## Small-molecule metabolites in rat duodenum after 24-hour fasting and oral saline

Adult male rats were fasted for 24 hours, given saline by mouth, and their duodenum was collected one hour later. The metabolites were profiled by derivatization and gas chromatography–time-of-flight mass spectrometry. These saline rats were the control arm of a study asking whether metformin inhibits diamine oxidase, the gut enzyme that breaks down putrescine and other diamines.

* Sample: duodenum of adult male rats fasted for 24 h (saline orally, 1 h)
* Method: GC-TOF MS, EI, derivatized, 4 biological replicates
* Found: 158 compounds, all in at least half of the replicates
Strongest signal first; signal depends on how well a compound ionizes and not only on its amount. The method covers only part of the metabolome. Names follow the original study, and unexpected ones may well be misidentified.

* Alanine
* Stearic acid
* Ethanolamine
* Leucine
* Glutamic acid
* Pyroglutamic acid
* Glycerol
* Cholesterol
* Arachidonic acid
* Serine
* Proline
* Ribose
* Valine
* Aspartic acid
* Glycine
* Creatinine
* Isoleucine
* myo-Inositol
* Lactic acid
* p-Cresol
* Phenylalanine
* Phosphate
* Threonine
* Uracil
* Myristic acid
* Taurine
* 3-Hydroxybutyric acid
* Tyrosine
* Glucose
* Oleic acid
* Urea
* Methionine
* MG 16:0
* Uric acid
* Cysteine
* Glycerol 3-phosphate
* Lysine
* N-Methylalanine
* Tryptophan
* Glyceric acid
* Xanthine
* Ornithine
* Nicotinamide
* Glutamine
* trans-4-Hydroxyproline
* Malic acid
* Palmitoleic acid
* Dehydroascorbic acid
* Fumaric acid
* Aminomalonic acid
* Asparagine
* Heptadecanoic acid
* Docosahexaenoic acid
* Lauric acid
* Citric acid
* Phenylethylamine
* Arachidic acid
* Pentadecanoic acid
* Mannose
* N-Acetylhexosamine
* Hypoxanthine
* Hexuronic acid
* Ala-Ala
* Sorbitol
* Ethanolamine phosphate
* Fructose
* Xylitol
* Pelargonic acid
* Phosphoethanolamine
* Cystine
* N-Acetylgalactosamine
* 2-Hydroxybutyric acid
* 1,5-Anhydroglucitol
* Benzoic acid
* beta-Alanine
* Behenic acid
* Isoheptadecanoic acid
* Uridine
* Fucose
* Inosine
* Nonadecanoic acid
* Dihydroxyacetone
* 6-Deoxyglucose
* Pyrophosphate
* Cytidine
* Xylose
* Hexitol
* Oxalic acid
* Succinic semialdehyde
* Citrulline
* Putrescine
* Lyxitol
* 5-Aminovaleric acid
* Glycerol 3-galactoside
* Spermidine
* Inositol 4-phosphate
* Glycolic acid
* alpha-Tocopherol
* Methionine sulfoxide
* N-Acetylaspartic acid
* Parabanic acid
* 1,3-Propanediol
* Threonic acid
* Glucose 6-phosphate
* Pseudouridine
* Ribitol
* Capric acid
* Pantothenic acid
* 5-Methoxytryptamine
* 2-Deoxytetronic acid
* 2-Pyrrolidinone
* 2-Ketoisocaproic acid
* Glycyl-Tyrosine
* Gondoic acid
* Pentonic acid
* Orotic acid
* 2,5-Dihydroxypyrazine
* CMP
* Ribonic acid
* 4-Hydroxybutyric acid
* Fructose 6-phosphate
* Lignoceric acid
* Nicotinic acid
* Squalene
* Guanosine
* Hydroxycarbamic acid
* Shikimic acid
* Glycerol 2-phosphate
* Cysteinylglycine
* Fructose 1-phosphate
* Batyl alcohol
* Cholestanol
* MG 14:0
* Thymine
* Bisphosphoglyceric acid
* AMP
* Hexonic acid
* Erythrose
* Cytosine
* Linoleic acid
* Hexose 6-phosphate
* Pentono-1,4-lactone
* Adenosine
* Allantoic acid
* Chimyl alcohol
* N-Acetylglutamic acid
* Isothreonic acid
* 2-Oxoglutaric acid
* Erythrono-1,4-lactone
* Gluconic acid
* UDP-glucuronic acid
* Ascorbic acid
* 2-Hydroxyglutaric acid
* 3-Aminoglutaric acid
* Sucrose
* Xanthosine
* UDP-N-acetylglucosamine
* Sulfuric acid

Amino acids dominate the most intense signals, led by alanine, leucine and glutamic acid, together with fatty acids such as stearic and arachidonic acid and cholesterol from cell membranes. p-Cresol is a product of gut bacteria and most likely comes from the intestinal contents. Putrescine and spermidine, the polyamines that are central to the study, were detected but rank well down the list.